== Effect of ruxolitinib on erythropoietin-stimulated phosphosites in mouse Ba/F3 cells expressing wild-type JAK2 (1 to 290 of 2904) ==

Ba/F3 mouse pro-B cells expressing wild-type JAK2 were stimulated with erythropoietin (EPO), with or without pretreatment with ruxolitinib. Ruxolitinib is an ATP-competitive inhibitor of JAK1 and JAK2 used clinically in myeloproliferative neoplasms. Phosphopeptides were enriched on TiO2 before mass spectrometry.

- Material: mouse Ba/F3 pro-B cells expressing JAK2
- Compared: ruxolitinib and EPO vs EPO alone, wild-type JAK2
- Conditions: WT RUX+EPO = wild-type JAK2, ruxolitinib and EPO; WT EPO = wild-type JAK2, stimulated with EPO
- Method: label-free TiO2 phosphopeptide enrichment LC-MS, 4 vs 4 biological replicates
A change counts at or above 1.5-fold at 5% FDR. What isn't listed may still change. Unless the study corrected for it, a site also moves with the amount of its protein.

Of 10646 phosphorylation sites compared, 1340 were higher and 1564 lower in “WT RUX+EPO” than in “WT EPO”.

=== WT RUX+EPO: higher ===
Gene name	Residue	Accession	Description	Fold	Replicates agreeing
Ddx27	S23	Q921N6	Probable ATP-dependent RNA helicase DDX27	50x	4/4
Cdk12	S342	Q14AX6	Cyclin-dependent kinase 12	49x	4/4
Ddx27	S25	Q921N6	Probable ATP-dependent RNA helicase DDX27	35x	4/4
Srrm2	S561	Q8BTI8	Serine/arginine repetitive matrix protein 2	27x	2/2
Srrm2	S563	Q8BTI8	Serine/arginine repetitive matrix protein 2	27x	2/2
Wnk1	S172	P83741	Serine/threonine-protein kinase WNK1	21x	4/4
Srrm2	S1077	Q8BTI8	Serine/arginine repetitive matrix protein 2	17x	4/4
Rbm28	S97	Q8CGC6	RNA-binding protein 28	13x	4/4
Map3k7	S427	Q62073	Mitogen-activated protein kinase kinase kinase 7	12x	4/4
Mark2	S390	Q05512	Serine/threonine-protein kinase MARK2	12x	2/2
Trpm7	S1299	Q923J1	Transient receptor potential cation channel subfamily M member 7	11x	3/3
Rbm15	S211	Q0VBL3	RNA-binding protein 15	10x	3/3
Mtmr2	S9	Q9Z2D1	Phosphatidylinositol-3,5-bisphosphate 3-phosphatase MTMR2	9.5x	4/4
Tcf3	S140	P15806	Transcription factor E2-alpha	8.6x	3/3
Ddx20	T470	Q9JJY4	Probable ATP-dependent RNA helicase DDX20	8.6x	2/2
Arhgef2	S940	Q60875	Rho guanine nucleotide exchange factor 2	8.4x	4/4
Apbb1ip	T534	Q8R5A3	Amyloid beta A4 precursor protein-binding family B member 1-interacting protein	8.4x	2/2
Tmpo	S158	Q61033	Lamina-associated polypeptide 2, isoforms alpha/zeta	8.1x	4/4
Cep170b	S510	Q80U49	Centrosomal protein of 170 kDa protein B	7.5x	4/4
Rnf40	S584 and/or S585	Q3U319	E3 ubiquitin-protein ligase BRE1B	7.5x	4/4
Trim28	S501	Q62318	Transcription intermediary factor 1-beta	7.3x	3/3
Agfg1	S181	Q8K2K6	Arf-GAP domain and FG repeat-containing protein 1	7x	4/4
Top2a	S1328 and/or S1333	Q01320	DNA topoisomerase 2-alpha	7x	4/4
Bbc3	S10	Q99ML1	Bcl-2-binding component 3	6.7x	3/3
Epn1	S419	Q80VP1	Epsin-1	6.7x	3/3
Sbno1	S695	Q689Z5	Protein strawberry notch homolog 1	6.6x	4/4
Dtd1	S196	Q9DD18	D-aminoacyl-tRNA deacylase 1	6.6x	4/4
Frmd8	S17	Q3UFK8	FERM domain-containing protein 8	6.5x	4/4
Agfg1	T177	Q8K2K6	Arf-GAP domain and FG repeat-containing protein 1	6.4x	4/4
Vdac3	T4	Q60931	Non-selective voltage-gated ion channel VDAC3	6.4x	4/4
Map1a	S2230	Q9QYR6	Microtubule-associated protein 1A	6.3x	4/4
Washc2	T1174	Q6PGL7	WASH complex subunit 2	6.2x	2/2
Rab12	S20	P35283	Ras-related protein Rab-12	6.1x	4/4
Sbno1	S687 and/or S690 and/or S691	Q689Z5	Protein strawberry notch homolog 1	6.1x	4/4
Pgm3	S64	Q9CYR6	Phosphoacetylglucosamine mutase	6.1x	4/4
Polr2a	S1896	P08775	DNA-directed RNA polymerase II subunit RPB1	6.1x	4/4
Pcm1	S378	Q9R0L6	Pericentriolar material 1 protein	6x	2/2
Sptbn1	T2316	Q62261	Spectrin beta chain, non-erythrocytic 1	6x	4/4
Zc3hc1	S393	Q80YV2	Zinc finger C3HC-type protein 1	5.9x	4/4
Arhgef6	S219	Q8K4I3	Rho guanine nucleotide exchange factor 6	5.9x	4/4
Asf1a	S183	Q9CQE6	Histone chaperone ASF1A	5.9x	4/4
Zcchc8	T482	Q9CYA6	Zinc finger CCHC domain-containing protein 8	5.6x	2/2
Tent4b	S50	Q68ED3	Terminal nucleotidyltransferase 4B	5.6x	4/4
Cap1	S309	P40124	Adenylyl cyclase-associated protein 1	5.6x	3/3
Prrc2c	T2625	Q3TLH4	Protein PRRC2C	5.6x	4/4
Map1a	S2233 and/or S2234	Q9QYR6	Microtubule-associated protein 1A	5.5x	4/4
Asf1a	S165	Q9CQE6	Histone chaperone ASF1A	5.5x	3/3
Samsn1	S38	P57725	SAM domain-containing protein SAMSN-1	5.4x	4/4
Ncor1	S1772	Q60974	Nuclear receptor corepressor 1	5.3x	4/4
Ncor1	S2196	Q60974	Nuclear receptor corepressor 1	5.2x	4/4
Top2b	S1513	Q64511	DNA topoisomerase 2-beta	5.2x	4/4
Gata1	S128	P17679	Erythroid transcription factor	5.2x	4/4
Ptpn12	S673	P35831	Tyrosine-protein phosphatase non-receptor type 12	5.1x	4/4
Palm	T141	Q9Z0P4	Paralemmin-1	5.1x	4/4
Sipa1l1	S1626	Q8C0T5	Signal-induced proliferation-associated 1-like protein 1	5.1x	4/4
Smn1	S5	P97801	Survival motor neuron protein	5x	4/4
Sec62	S315	Q8BU14	Translocation protein SEC62	5x	2/2
Akap13	S2530	E9Q394	A-kinase anchor protein 13	4.9x	3/3
Sptbn1	T2319	Q62261	Spectrin beta chain, non-erythrocytic 1	4.9x	3/3
Frmd6	S522	Q8C0V9	FERM domain-containing protein 6	4.7x	4/4
Sipa1l1	S1629	Q8C0T5	Signal-induced proliferation-associated 1-like protein 1	4.7x	4/4
Pus10	S82	Q9D3U0	tRNA pseudouridine synthase Pus10	4.6x	3/3
Tomm70	S105	Q9CZW5	Mitochondrial import receptor subunit TOM70	4.6x	4/4
Smarca4	T609	Q3TKT4	SWI/SNF-related matrix-associated actin-dependent regulator of chromatin subfamily A member 4	4.6x	3/3
Fnbp4	S443	Q6ZQ03	Formin-binding protein 4	4.6x	4/4
Cbarp	S290 and/or S295	Q66L44	Voltage-dependent calcium channel beta subunit-associated regulatory protein	4.6x	4/4
Tbc1d15	S203	Q9CXF4	TBC1 domain family member 15	4.5x	2/2
Ccne2	S21	Q9Z238	G1/S-specific cyclin-E2	4.5x	2/2
Exosc5	S20	Q9CRA8	Exosome complex component RRP46	4.5x	4/4
Zc3hc1	S408	Q80YV2	Zinc finger C3HC-type protein 1	4.5x	4/4
Lzts2	S301	Q91YU6	Leucine zipper putative tumor suppressor 2	4.5x	4/4
Tcof1	S1191	O08784	Treacle protein	4.4x	4/4

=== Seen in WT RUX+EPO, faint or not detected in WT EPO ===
Gene	Site	Accession	Description	Replicates detected
Tardbp	S183	Q921F2	TAR DNA-binding protein 43	4/4
Atp13a1	S896	Q9EPE9	Endoplasmic reticulum transmembrane helix translocase	4/4
Tlk1	T21	Q8C0V0	Serine/threonine-protein kinase tousled-like 1	4/4
Smim13	S59	E9Q942	Small integral membrane protein 13	4/4
Rest	S848	Q8VIG1	RE1-silencing transcription factor	4/4
Aff1	S382	O88573	AF4/FMR2 family member 1	4/4
Dsn1	S344	Q9CYC5	Kinetochore-associated protein DSN1 homolog	4/4
Bod1l	S2794 and/or S2797	E9Q6J5	Biorientation of chromosomes in cell division protein 1-like 1	4/4
Rbm33	S816	Q9CXK9	RNA-binding protein 33	4/4
Rad52	S225 and/or S229	P43352	DNA repair protein RAD52 homolog	4/4
Kif4	S788	P33174	Chromosome-associated kinesin KIF4	4/4
Ice1	S952	E9Q286	Little elongation complex subunit 1	4/4
Jakmip1	T467 and/or T470	Q8BVL9	Janus kinase and microtubule-interacting protein 1	4/4
Tmem51	Y157	Q99LG1	Transmembrane protein 51	4/4
Hnrnpa3	S367	Q8BG05	Heterogeneous nuclear ribonucleoprotein A3	4/4
Dkc1	S420	Q9ESX5	H/ACA ribonucleoprotein complex subunit DKC1	4/4
Edc4	S849	Q3UJB9	Enhancer of mRNA-decapping protein 4	4/4
Heatr3	S144	Q8BQM4	HEAT repeat-containing protein 3	4/4
Slc9a1	S603	Q61165	Sodium/hydrogen exchanger 1	4/4
IntS13	S623	Q8QZV7	Integrator complex subunit 13	4/4
Uba1	S835	Q02053	Ubiquitin-like modifier-activating enzyme 1	4/4
Mapk8ip3	S366	Q9ESN9	C-Jun-amino-terminal kinase-interacting protein 3	4/4
Cd84	Y280	Q18PI6	SLAM family member 5	4/4
Dennd4a	S1080	E9Q8V6	DENN domain containing 4A	4/4
Dcaf1	S978	Q80TR8	DDB1- and CUL4-associated factor 1	4/4
Tmem51	S156	Q99LG1	Transmembrane protein 51	4/4
Adh5	S247	P28474	Alcohol dehydrogenase class-3	4/4
Add1	T429	Q9QYC0	Alpha-adducin	4/4
Arid1a	S770	A2BH40	AT-rich interactive domain-containing protein 1A	4/4
Pole4	S25	Q9CQ36	DNA polymerase epsilon subunit 4	4/4
Kdm2b	S421	Q6P1G2	Lysine-specific demethylase 2B	4/4
Sugp2	S733	Q8CH09	SURP and G-patch domain-containing protein 2	4/4
Dot1l	S220	F7CVL0	Histone-lysine N-methyltransferase, H3 lysine-79 specific	4/4
Daxx	S736 and/or S738	O35613	Death domain-associated protein 6	4/4
Acin1	S661	Q9JIX8	Apoptotic chromatin condensation inducer in the nucleus	4/4
Sipa1l1	S1078	Q8C0T5	Signal-induced proliferation-associated 1-like protein 1	4/4
Dhx57	S301	Q6P5D3	Putative ATP-dependent RNA helicase DHX57	4/4
Sp4	S765	Q62445	Transcription factor Sp4	4/4
Git1	S371	Q68FF6	ARF GTPase-activating protein GIT1	4/4
Clasp2	S336	Q8BRT1	CLIP-associating protein 2	4/4
Sorbs1	T51	Q62417	Sorbin and SH3 domain-containing protein 1	4/4
Ctdp1	S814	Q7TSG2	RNA polymerase II subunit A C-terminal domain phosphatase	4/4
Slc15a4	S299	Q91W98	Solute carrier family 15 member 4	4/4
Bahcc1	S1658 and/or Y1660 and/or S1662	Q3UHR0	BAH and coiled-coil domain-containing protein 1	4/4
Cbx4	S182	O55187	E3 SUMO-protein ligase CBX4	4/4
Ppm1h	S220	Q3UYC0	Protein phosphatase 1H	4/4
Mki67	S2255	E9PVX6	Proliferation marker protein Ki-67	4/4
Med1	T1057	Q925J9	Mediator of RNA polymerase II transcription subunit 1	4/4
Tmpo	S660	Q61033	Lamina-associated polypeptide 2, isoforms alpha/zeta	4/4
Myo9b	S1961	Q9QY06	Unconventional myosin-IXb	4/4
Tbc1d4	S764	Q8BYJ6	TBC1 domain family member 4	4/4
Taf1d	S13	Q9D4V4	TATA box-binding protein-associated factor RNA polymerase I subunit D	4/4
Zfp646	S1409	Q6NV66	Zinc finger protein 646	4/4
Atf7ip	S511	Q7TT18	Activating transcription factor 7-interacting protein 1	4/4
Rbsn	S221	Q80Y56	Rabenosyn-5	4/4
Map7d1	S366 and/or S370	A2AJI0	MAP7 domain-containing protein 1	4/4
Dcaf5	S496	Q80T85	DDB1- and CUL4-associated factor 5	4/4
A430005L14Rik	T119	Q80WR5	UPF0688 protein C1orf174 homolog	4/4
Calcoco1	S563	Q8CGU1	Calcium-binding and coiled-coil domain-containing protein 1	4/4
Add2	S598	Q9QYB8	Beta-adducin	4/4
Rsl1d1	T399	Q8BVY0	Ribosomal L1 domain-containing protein 1	4/4
Mier1	S372	Q5UAK0	Mesoderm induction early response protein 1	4/4
Trim24	S745	Q64127	Transcription intermediary factor 1-alpha	4/4
Mllt6	S340	B1AR09	Myeloid/lymphoid or mixed-lineage leukemia; translocated to, 6	4/4
Mllt6	S336	B1AR09	Myeloid/lymphoid or mixed-lineage leukemia; translocated to, 6	4/4
Cit	S1966	P49025	Citron Rho-interacting kinase	4/4
Eif4enif1	T767	Q9EST3	Eukaryotic translation initiation factor 4E transporter	4/4
Khsrp	S126	Q3U0V1	Far upstream element-binding protein 2	4/4
Mtss2	S404 and/or S408 and/or T415	Q6P9S0	Protein MTSS 2	4/4
Polr2a	T1903	P08775	DNA-directed RNA polymerase II subunit RPB1	4/4
Gtse1	S318	Q8R080	G2 and S phase-expressed protein 1	4/4
Ubr1	S15	O70481	E3 ubiquitin-protein ligase UBR1	4/4
Zc3h13	S1466	E9Q784	Zinc finger CCCH domain-containing protein 13	4/4

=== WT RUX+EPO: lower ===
Symbol	Site	Protein id	Name	Fold	Replicates agreeing
Srsf11	S396 and/or S398	E9Q6E5	Serine and arginine-rich splicing factor 11	200x	2/2
Bclaf3	S410	A2AG58	BCLAF1 and THRAP3 family member 3	90x	2/2
Zc3h11a	S743	Q6NZF1	Zinc finger CCCH domain-containing protein 11A	39x	3/3
Sos1	S1120	Q62245	Son of sevenless homolog 1	23x	4/4
Sos1	S1123	Q62245	Son of sevenless homolog 1	23x	3/3
Wrnip1	S77	Q91XU0	ATPase WRNIP1	22x	2/2
Zhx1	S648	P70121	Zinc fingers and homeoboxes protein 1	21x	4/4
Clcc1	S429 and/or S433	Q99LI2	Chloride channel CLIC-like protein 1	21x	4/4
Rhbdf2	S60	Q80WQ6	Inactive rhomboid protein 2	20x	2/2
Stk17b	S10	Q8BG48	Serine/threonine-protein kinase 17B	19x	2/2
Ncbp1	S22	Q3UYV9	Nuclear cap-binding protein subunit 1	18x	3/3
Sfr1	S141	Q8BP27	Swi5-dependent recombination DNA repair protein 1 homolog	16x	3/3
Rbm25	S672	B2RY56	RNA-binding protein 25	16x	4/4
Lcp1	S5	Q61233	Plastin-2	15x	4/4
Rasgrp2	S554	Q9QUG9	RAS guanyl-releasing protein 2	14x	4/4
Ripor2	T375	Q80U16	Rho family-interacting cell polarization regulator 2	13x	3/3
Dmxl2	S1399	Q8BPN8	DmX-like protein 2	12x	3/3
Mki67	S1841	E9PVX6	Proliferation marker protein Ki-67	12x	2/2
Rps6	S235	P62754	Small ribosomal subunit protein eS6	12x	4/4
Rsf1	S228	E9Q4Y2		12x	2/2
Ncapd2	S1320	Q8K2Z4	Condensin complex subunit 1	12x	2/2
Rasa3	S833	Q60790	Ras GTPase-activating protein 3	12x	4/4
Fam111a	S8	Q9D2L9	Serine protease FAM111A	12x	3/3
Mrtfb	S66	P59759	Myocardin-related transcription factor B	11x	4/4
Phip	S677	Q8VDD9	PH-interacting protein	11x	4/4
Traf1	S60	P39428	TNF receptor-associated factor 1	11x	2/2
Rbm14	S256	Q8C2Q3	RNA-binding protein 14	11x	3/3
Zc3h11a	S741	Q6NZF1	Zinc finger CCCH domain-containing protein 11A	11x	3/3
Pikfyve	S20	Q9Z1T6	1-phosphatidylinositol 3-phosphate 5-kinase	11x	2/2
Nop56	S528	Q9D6Z1	Nucleolar protein 56	11x	4/4
Rif1	S1528	Q6PR54	Telomere-associated protein RIF1	10x	4/4
Zmym4	S1182	A2A791	Zinc finger MYM-type protein 4	10x	4/4
Arhgap45	S92	Q3TBD2	Rho GTPase-activating protein 45	10x	3/3
Naa80	S293	Q9R123	N-alpha-acetyltransferase 80	10x	2/2
Stat5b	Y699	P42232	Signal transducer and activator of transcription 5B	9.8x	3/3
Sec16a	S1238	E9QAT4	Protein transport protein Sec16A	9.8x	3/3
Plekhg3	S1141	Q4VAC9	Pleckstrin homology domain-containing family G member 3	9.7x	2/2
Mki67	S321	E9PVX6	Proliferation marker protein Ki-67	9.5x	2/2
Vapa	S166	Q9WV55	Vesicle-associated membrane protein-associated protein A	9.3x	3/3
Nfix	S265	P70257	Nuclear factor 1 X-type	9.3x	4/4
Emg1	S16	O35130	Ribosomal RNA small subunit methyltransferase NEP1	9.2x	4/4
Plekhg3	S1136	Q4VAC9	Pleckstrin homology domain-containing family G member 3	9.1x	2/2
Rps6ka3	T365	P18654	Ribosomal protein S6 kinase alpha-3	9x	4/4
Kif4	T800	P33174	Chromosome-associated kinesin KIF4	8.9x	4/4
Rpp30	S251	O88796	Ribonuclease P protein subunit p30	8.8x	4/4
Ddx17	S492	Q501J6	Probable ATP-dependent RNA helicase DDX17	8.7x	3/3
Tmpo	T298	Q61029	Lamina-associated polypeptide 2, isoforms beta/delta/epsilon/gamma	8.6x	2/2
Safb	T224	D3YXK2	Scaffold attachment factor B1	8.5x	2/2
Clic1	S211	Q9Z1Q5	Chloride intracellular channel protein 1	8.5x	3/3
Set	S7	Q9EQU5	Protein SET	8.5x	4/4
Aurkb	S17	O70126	Aurora kinase B	8.4x	2/2
Mki67	S276	E9PVX6	Proliferation marker protein Ki-67	8.4x	3/3
Htatsf1	S392	Q8BGC0	17S U2 SnRNP complex component HTATSF1	8.4x	2/2
Pfkfb3	S453	V9GWY6		8.4x	3/3
Eif4b	S425	Q8BGD9	Eukaryotic translation initiation factor 4B	8.2x	4/4
Zc3h11a	S740	Q6NZF1	Zinc finger CCCH domain-containing protein 11A	8.1x	4/4
Ythdc1	S119	E9Q5K9	YTH domain-containing protein 1	8.1x	4/4
Dync1li1	T515	Q8R1Q8	Cytoplasmic dynein 1 light intermediate chain 1	8x	4/4
Samsn1	S297 and/or S301	P57725	SAM domain-containing protein SAMSN-1	8x	3/3
Dync1li1	S414	Q8R1Q8	Cytoplasmic dynein 1 light intermediate chain 1	7.9x	4/4
Rps6ka5	S375 and/or S380	Q8C050	Ribosomal protein S6 kinase alpha-5	7.8x	4/4
Mrtfa	S41	Q8K4J6	Myocardin-related transcription factor A	7.7x	2/2
Add3	S6	Q9QYB5	Gamma-adducin	7.7x	2/2
Phactr4	T146	Q501J7	Phosphatase and actin regulator 4	7.6x	3/3
Top1	S10	Q04750	DNA topoisomerase 1	7.6x	4/4
Pikfyve	S23	Q9Z1T6	1-phosphatidylinositol 3-phosphate 5-kinase	7.4x	4/4
Slc9a1	S707	Q61165	Sodium/hydrogen exchanger 1	7.4x	2/2
Rps6	S244 and/or S247	P62754	Small ribosomal subunit protein eS6	7.3x	2/2
Orc1	S376	Q9Z1N2	Origin recognition complex subunit 1	7.3x	2/2
Hdgfl2	S659	Q3UMU9	Hepatoma-derived growth factor-related protein 2	7.3x	4/4
Pfkfb3	S459	V9GWY6		7.2x	3/3
Gab2	S532	Q9Z1S8	GRB2-associated-binding protein 2	7.2x	4/4

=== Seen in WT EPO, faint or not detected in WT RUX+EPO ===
Gene	Residue	Accession	Name	Replicates detected
Sqstm1	S334	Q64337	Sequestosome-1	4/4
Atxn2l	S109	Q7TQH0	Ataxin-2-like protein	4/4
Samsn1	S371	P57725	SAM domain-containing protein SAMSN-1	4/4
Prkar2a	S96	P12367	cAMP-dependent protein kinase type II-alpha regulatory subunit	4/4
Spag7	S219	Q7TNE3	Sperm-associated antigen 7	4/4
Rasgrp2	S565	Q9QUG9	RAS guanyl-releasing protein 2	4/4
Smarcc1	S309	P97496	SWI/SNF complex subunit SMARCC1	4/4
Fcho1	S554	Q8K285	F-BAR domain only protein 1	4/4
Skap2	S248	Q3UND0	Src kinase-associated phosphoprotein 2	4/4
Lnpk	S411	Q7TQ95	Endoplasmic reticulum junction formation protein lunapark	4/4
Ptpn12	S608	P35831	Tyrosine-protein phosphatase non-receptor type 12	4/4
Hjurp	S499	Q6PG16	Holliday junction recognition protein	4/4
Znf687	T432	Q9D2D7	Zinc finger protein 687	4/4
Xrn2	S470	Q9DBR1	5'-3' exoribonuclease 2	4/4
Chd8	S2040	Q09XV5	Chromodomain-helicase-DNA-binding protein 8	4/4
Nme1	S122	P15532	Nucleoside diphosphate kinase A	4/4
Q8C3W1	S278	Q8C3W1	Uncharacterized protein C1orf198 homolog	4/4
Hdgf	S107	P51859	Hepatoma-derived growth factor	4/4
Dennd4a	S1584	E9Q8V6	DENN domain containing 4A	4/4
Ubr4	S362	A2AN08	E3 ubiquitin-protein ligase UBR4	4/4
Zkscan1	S13	Q8BGS3	Zinc finger protein with KRAB and SCAN domains 1	4/4
Zzef1	S1488	Q5SSH7	Zinc finger ZZ-type and EF-hand domain-containing protein 1	4/4
Elf2	T374	Q9JHC9	ETS-related transcription factor Elf-2	4/4
Tom1	T174	O88746	Target of Myb1 membrane trafficking protein	4/4
Phactr4	S145	Q501J7	Phosphatase and actin regulator 4	4/4
Phrf1	S867	A6H619	PHD and RING finger domain-containing protein 1	4/4
Trpm7	S1300	Q923J1	Transient receptor potential cation channel subfamily M member 7	4/4
Fyb1	S201	O35601	FYN-binding protein 1	4/4
Mapk3	T203 and/or Y205	Q63844	Mitogen-activated protein kinase 3	4/4
Mylk	S1795	Q6PDN3	Myosin light chain kinase, smooth muscle	4/4
Mycn	S157	P03966	N-myc proto-oncogene protein	4/4
Gch1	S51	Q05915	GTP cyclohydrolase 1	4/4
Lnpk	S194	Q7TQ95	Endoplasmic reticulum junction formation protein lunapark	4/4
Camlg	S53	P49070	Guided entry of tail-anchored proteins factor CAMLG	4/4
Nek7	T190	Q9ES74	Serine/threonine-protein kinase Nek7	4/4
Ranbp10	S29	Q6VN19	Ran-binding protein 10	4/4
Srrm2	T2537	Q8BTI8	Serine/arginine repetitive matrix protein 2	4/4
Map3k3	S337 and/or S340	Q61084	Mitogen-activated protein kinase kinase kinase 3	4/4
Numa1	S1974	E9Q7G0	Nuclear mitotic apparatus protein 1	4/4
Mki67	T377	E9PVX6	Proliferation marker protein Ki-67	4/4
Abcf1	S706	Q6P542	ATP-binding cassette sub-family F member 1	4/4
Phactr4	S148	Q501J7	Phosphatase and actin regulator 4	4/4
Pnisr	S311	A2AJT4	Arginine/serine-rich protein PNISR	4/4
Wdr76	S195	A6PWY4	WD repeat-containing protein 76	4/4
Stat5a	Y694	P42230	Signal transducer and activator of transcription 5A	4/4
Kars1	S594	Q99MN1	Lysine--tRNA ligase	4/4
Adat1	S207	Q9JHI2	tRNA-specific adenosine deaminase 1	4/4
Pom121	S352	Q8K3Z9	Nuclear envelope pore membrane protein POM 121	4/4
Clk1	S137	P22518	Dual specificity protein kinase CLK1	4/4
Rbm7	S125	Q9CQT2	RNA-binding protein 7	4/4
Sipa1l3	S1538	G3X9J0	Signal-induced proliferation-associated 1-like protein 3	4/4
Csnk1e	S405	Q9JMK2	Casein kinase I isoform epsilon	4/4
Camlg	S55	P49070	Guided entry of tail-anchored proteins factor CAMLG	4/4
Nfkb2	S858	Q9WTK5	Nuclear factor NF-kappa-B p100 subunit	4/4
Rps6ka3	S375	P18654	Ribosomal protein S6 kinase alpha-3	4/4
Ranbp2	T2342	Q9ERU9	E3 SUMO-protein ligase RanBP2	4/4
Fam117a	S412	Q7TNF9	Protein FAM117A	4/4
Senp3	S226	Q9EP97	Sentrin-specific protease 3	4/4
Slc3a2	T5	P10852	Amino acid transporter heavy chain SLC3A2	4/4
Cux1	S1322	H3BLS0	Homeobox protein cut-like 1	4/4
Ahi1	T978	Q8K3E5	Jouberin	4/4
Hivep1	S1030	Q03172	Zinc finger protein 40	4/4
Rab3gap1	S536	Q80UJ7	Rab3 GTPase-activating protein catalytic subunit	4/4
Sacs	S4266	Q9JLC8	Sacsin	4/4
Irf2bp2	S229	E9Q1P8	Interferon regulatory factor 2-binding protein 2	4/4
Nek7	S188	Q9ES74	Serine/threonine-protein kinase Nek7	4/4
Hltf	T366	Q6PCN7	Helicase-like transcription factor	4/4
Gnl3	S109	Q8CI11	Guanine nucleotide-binding protein-like 3	4/4
Bltp1	S2755	A2AAE1	Bridge-like lipid transfer protein family member 1	4/4
Sclt1	S469 and/or S481 and/or S482	G5E861	Sodium channel and clathrin linker 1	4/4
Sos1	S1078	Q62245	Son of sevenless homolog 1	4/4
Vapa	T170	Q9WV55	Vesicle-associated membrane protein-associated protein A	4/4
Dync1h1	S4366	Q9JHU4	Cytoplasmic dynein 1 heavy chain 1	4/4

Ruxolitinib lowers sites that cytokine signalling normally raises, such as Sos1 S1120 and S1123 (about 23-fold) and Rps6 S235 (about 12-fold), consistent with blocking JAK2-driven Ras and mTOR signalling.